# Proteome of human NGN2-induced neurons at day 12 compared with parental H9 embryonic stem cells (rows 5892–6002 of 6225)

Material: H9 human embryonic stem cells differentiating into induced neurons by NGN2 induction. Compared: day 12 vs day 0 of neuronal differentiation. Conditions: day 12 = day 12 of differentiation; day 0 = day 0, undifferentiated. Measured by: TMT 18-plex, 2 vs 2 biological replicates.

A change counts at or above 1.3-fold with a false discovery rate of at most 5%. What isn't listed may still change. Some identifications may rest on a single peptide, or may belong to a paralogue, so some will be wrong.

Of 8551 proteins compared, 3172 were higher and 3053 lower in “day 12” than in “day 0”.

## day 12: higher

| gene | name | factor | same direction in | q |
| --- | --- | --- | --- | --- |
| TMED5 | Transmembrane emp24 domain-containing protein 5 | 1.4x | 2/2 | 0.0007 |
| SNX12 | Sorting nexin-12 | 1.4x | 2/2 | 0.0002 |
| APBB1 | Amyloid beta precursor protein binding family B member 1 | 1.4x | 2/2 | 0.0002 |
| PLEKHA8 | Pleckstrin homology domain-containing family A member 8 | 1.4x | 2/2 | 0.0006 |
| ZCCHC14 | Isoform of Q8WYQ9, Zinc finger CCHC domain-containing protein 14 | 1.4x | 2/2 | 0.002 |
| KMT2C | Histone-lysine N-methyltransferase 2C | 1.4x | 2/2 | 0.002 |
| PCMT1 | Protein-L-isoaspartate(D-aspartate) O-methyltransferase | 1.4x | 2/2 | 0.009 |
| GXYLT1 | Glucoside xylosyltransferase 1 | 1.4x | 2/2 | 0.0007 |
| ZRSR2 | U2 small nuclear ribonucleoprotein auxiliary factor 35 kDa subunit-related protein 2 | 1.4x | 2/2 | 0.02 |
| DIS3 | Exosome complex exonuclease RRP44 | 1.4x | 2/2 | 0.0002 |
| SURF4 | Surfeit locus protein 4 | 1.4x | 2/2 | 0.001 |
| ABI2 | Abl interactor 2 | 1.4x | 2/2 | 0.0002 |
| SKIC2 | Superkiller complex protein 2 | 1.4x | 2/2 | 6e-05 |
| PFKFB3 | 6-phosphofructo-2-kinase/fructose-2,6-bisphosphatase 3 | 1.4x | 2/2 | 0.0004 |
| SNX6 | Sorting nexin-6 | 1.4x | 2/2 | 0.0002 |
| EIF2B1 | Translation initiation factor eIF2B subunit alpha | 1.4x | 2/2 | 6e-05 |
| MLYCD | Malonyl-CoA decarboxylase, mitochondrial | 1.4x | 2/2 | 0.0003 |
| COG4 | Conserved oligomeric Golgi complex subunit 4 | 1.4x | 2/2 | 7e-05 |
| SFXN5 | Sideroflexin-5 | 1.4x | 2/2 | 0.005 |
| TST | Thiosulfate sulfurtransferase | 1.4x | 2/2 | 0.0004 |
| METTL14 | N(6)-adenosine-methyltransferase non-catalytic subunit METTL14 | 1.4x | 2/2 | 0.0002 |
| ZFX | Zinc finger X-chromosomal protein | 1.4x | 2/2 | 0.002 |
| DERL2 | Derlin-2 | 1.4x | 2/2 | 0.003 |
| ECHS1 | Enoyl-CoA hydratase, mitochondrial | 1.4x | 2/2 | 0.0007 |
| PAPSS1 | Bifunctional 3'-phosphoadenosine 5'-phosphosulfate synthase 1 | 1.4x | 2/2 | 0.0001 |
| LRRC8D | Volume-regulated anion channel subunit LRRC8D | 1.4x | 2/2 | 0.0003 |
| MAN2B1 | Lysosomal alpha-mannosidase | 1.4x | 2/2 | 6e-05 |
| GMEB1 | Glucocorticoid modulatory element-binding protein 1 | 1.4x | 2/2 | 0.0002 |
| UBE2R2 | Ubiquitin-conjugating enzyme E2 R2 | 1.4x | 2/2 | 0.001 |
| MED29 | Mediator of RNA polymerase II transcription subunit 29 | 1.4x | 2/2 | 0.001 |
| VKORC1L1 | Vitamin K epoxide reductase complex subunit 1-like protein 1 | 1.4x | 2/2 | 0.0002 |
| COL6A1 | Collagen alpha-1(VI) chain | 1.4x | 2/2 | 6e-05 |
| PIP4K2C | Phosphatidylinositol 5-phosphate 4-kinase type-2 gamma | 1.4x | 2/2 | 0.002 |
| FBXW9 | F-box/WD repeat-containing protein 9 | 1.4x | 2/2 | 0.002 |
| MTMR2 | Phosphatidylinositol-3,5-bisphosphate 3-phosphatase MTMR2 | 1.4x | 2/2 | 7e-05 |
| BANP | Protein BANP | 1.4x | 2/2 | 0.005 |
| ZPR1 | Zinc finger protein ZPR1 | 1.4x | 2/2 | 0.0003 |
| DUSP9 | Dual specificity protein phosphatase 9 | 1.4x | 2/2 | 0.007 |
| UBR1 | E3 ubiquitin-protein ligase UBR1 | 1.4x | 2/2 | 0.0003 |
| IDI1 | Isopentenyl-diphosphate Delta-isomerase 1 | 1.4x | 2/2 | 0.003 |
| LSM2 | U6 snRNA-associated Sm-like protein LSm2 | 1.4x | 2/2 | 0.0002 |
| ROBO1 | Roundabout homolog 1 | 1.4x | 2/2 | 0.0004 |
| ACOX1 | Peroxisomal acyl-coenzyme A oxidase 1 | 1.4x | 2/2 | 7e-05 |
| RALGPS2 | Ras-specific guanine nucleotide-releasing factor RalGPS2 | 1.4x | 2/2 | 0.0002 |
| CHID1 | Chitinase domain-containing protein 1 | 1.4x | 2/2 | 9e-05 |
| ATXN7L3B | Ataxin-7-like protein 3B | 1.4x | 2/2 | 0.001 |
| NDUFS1 | NADH-ubiquinone oxidoreductase 75 kDa subunit, mitochondrial | 1.4x | 2/2 | 0.0006 |
| PREB | Guanine nucleotide-exchange factor SEC12 | 1.4x | 2/2 | 0.0001 |
| SLC33A1 | Acetyl-coenzyme A transporter 1 | 1.4x | 2/2 | 0.008 |
| ATP2A2 | Sarcoplasmic/endoplasmic reticulum calcium ATPase 2 | 1.4x | 2/2 | 7e-05 |
| RAD54L2 | Helicase ARIP4 | 1.4x | 2/2 | 0.0001 |
| TPGS1 | Tubulin polyglutamylase complex subunit 1 | 1.4x | 2/2 | 0.02 |
| NCK2 | Cytoplasmic protein NCK2 | 1.4x | 2/2 | 8e-05 |
| RWDD2A | RWD domain-containing protein 2A | 1.4x | 2/2 | 0.0009 |
| MMUT | Methylmalonyl-CoA mutase, mitochondrial | 1.4x | 2/2 | 0.0001 |
| TUBG1 | Tubulin gamma-1 chain | 1.4x | 2/2 | 7e-05 |

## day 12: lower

| gene name | protein | factor | same direction in | q |
| --- | --- | --- | --- | --- |
| BOLA3 | BolA-like protein 3 | 1.3x | 2/2 | 0.005 |
| SOX12 | Transcription factor SOX-12 | 1.3x | 2/2 | 0.001 |
| CBL | E3 ubiquitin-protein ligase CBL | 1.3x | 2/2 | 0.0001 |
| RELB | Transcription factor RelB | 1.3x | 2/2 | 0.007 |
| KIF21A | Kinesin-like protein KIF21A | 1.3x | 2/2 | 0.0001 |
| TRIM8 | E3 ubiquitin-protein ligase TRIM8 | 1.3x | 2/2 | 0.01 |
| SETD2 | Histone-lysine N-methyltransferase SETD2 | 1.3x | 2/2 | 0.0001 |
| RAB3GAP1 | Rab3 GTPase-activating protein catalytic subunit | 1.3x | 2/2 | 0.0001 |
| CKAP5 | Cytoskeleton-associated protein 5 | 1.3x | 2/2 | 0.0005 |
| GTF2I | General transcription factor II-I | 1.3x | 2/2 | 0.0002 |
| MRPS10 | Small ribosomal subunit protein uS10m | 1.3x | 2/2 | 0.0002 |
| SSR4 | Translocon-associated protein subunit delta | 1.3x | 2/2 | 0.0003 |
| KPNA6 | Importin subunit alpha-7 | 1.3x | 2/2 | 0.0003 |
| ATP5MG | ATP synthase F(0) complex subunit g, mitochondrial | 1.3x | 2/2 | 0.002 |
| FIP1L1 | Pre-mRNA 3'-end-processing factor FIP1 | 1.3x | 2/2 | 0.0003 |
| CPOX | Oxygen-dependent coproporphyrinogen-III oxidase, mitochondrial | 1.3x | 2/2 | 0.0003 |
| PEX13 | Peroxisomal membrane protein PEX13 | 1.3x | 2/2 | 0.01 |
| VANGL1 | Vang-like protein 1 | 1.3x | 2/2 | 0.0001 |
| PGAM1 | Phosphoglycerate mutase 1 | 1.3x | 2/2 | 0.0001 |
| TRIM37 | E3 ubiquitin-protein ligase TRIM37 | 1.3x | 2/2 | 0.003 |
| MPP1 | 55 kDa erythrocyte membrane protein | 1.3x | 2/2 | 0.0008 |
| DAGLB | Diacylglycerol lipase-beta | 1.3x | 2/2 | 0.0004 |
| YTHDC1 | YTH domain-containing protein 1 | 1.3x | 2/2 | 0.003 |
| FXR1 | RNA-binding protein FXR1 | 1.3x | 2/2 | 0.0002 |
| CCDC174 | Coiled-coil domain-containing protein 174 | 1.3x | 2/2 | 0.0003 |
| RHOG | Rho-related GTP-binding protein RhoG | 1.3x | 2/2 | 0.0002 |
| EIF2B4 | Translation initiation factor eIF2B subunit delta | 1.3x | 2/2 | 0.0005 |
| TSEN2 | tRNA-splicing endonuclease subunit Sen2 | 1.3x | 2/2 | 0.005 |
| MRPS33 | Small ribosomal subunit protein mS33 | 1.3x | 2/2 | 0.008 |
| DTYMK | Thymidylate kinase | 1.3x | 2/2 | 0.0002 |
| ACAA2 | 3-ketoacyl-CoA thiolase, mitochondrial | 1.3x | 2/2 | 0.0003 |
| PLEKHG2 | Pleckstrin homology domain-containing family G member 2 | 1.3x | 2/2 | 0.0001 |
| ARIH2 | E3 ubiquitin-protein ligase ARIH2 | 1.3x | 2/2 | 0.0002 |
| SELENON | Selenoprotein N | 1.3x | 2/2 | 0.001 |
| POLG | DNA polymerase subunit gamma-1 | 1.3x | 2/2 | 0.0005 |
| TOP1 | DNA topoisomerase 1 | 1.3x | 2/2 | 0.0005 |
| MIOS | GATOR2 complex protein MIOS | 1.3x | 2/2 | 0.0002 |
| BAG6 | Large proline-rich protein BAG6 | 1.3x | 2/2 | 0.0003 |
| SNX27 | Sorting nexin-27 | 1.3x | 2/2 | 0.0003 |
| BOD1 | Biorientation of chromosomes in cell division protein 1 | 1.3x | 2/2 | 0.008 |
| ZC3H13 | Zinc finger CCCH domain-containing protein 13 | 1.3x | 2/2 | 0.0002 |
| STK4 | Serine/threonine-protein kinase 4 | 1.3x | 2/2 | 0.0005 |
| PHB2 | Prohibitin-2 | 1.3x | 2/2 | 0.0002 |
| TRMT1L | tRNA (guanine(27)-N(2))-dimethyltransferase | 1.3x | 2/2 | 0.0004 |
| INTS3 | Integrator complex subunit 3 | 1.3x | 2/2 | 0.0008 |
| FBXO46 | F-box only protein 46 | 1.3x | 2/2 | 0.01 |
| SDE2 | Splicing regulator SDE2 | 1.3x | 2/2 | 0.009 |
| AP1G1 | AP-1 complex subunit gamma-1 | 1.3x | 2/2 | 0.0001 |
| PAIP1 | Polyadenylate-binding protein-interacting protein 1 | 1.3x | 2/2 | 0.0004 |
| TTC17 | Tetratricopeptide repeat protein 17 | 1.3x | 2/2 | 0.0003 |
| QSOX2 | Sulfhydryl oxidase 2 | 1.3x | 2/2 | 0.01 |
| PRR14L | Protein PRR14L | 1.3x | 2/2 | 0.0001 |
| UROD | Uroporphyrinogen decarboxylase | 1.3x | 2/2 | 0.005 |
| TAF1A | TATA box-binding protein-associated factor RNA polymerase I subunit A | 1.3x | 2/2 | 0.02 |
| EXOSC10 | Exosome complex component 10 | 1.3x | 2/2 | 0.0001 |